# KCTD14 Potassium channel tetramerization domain containing 14, Bos taurus

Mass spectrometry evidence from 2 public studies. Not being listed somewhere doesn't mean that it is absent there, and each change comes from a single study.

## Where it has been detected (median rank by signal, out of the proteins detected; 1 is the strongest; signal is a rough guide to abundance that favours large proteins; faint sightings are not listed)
- submandibular gland | #1100 of 3100 (1 study)

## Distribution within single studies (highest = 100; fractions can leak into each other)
- oviduct decellularized extracellular matrix 100, endometrium decellularized extracellular matrix 38

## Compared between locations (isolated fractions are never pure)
- Bos taurus decellularized extracellular matrix; endometrium vs oviduct: 2x lower (n=10)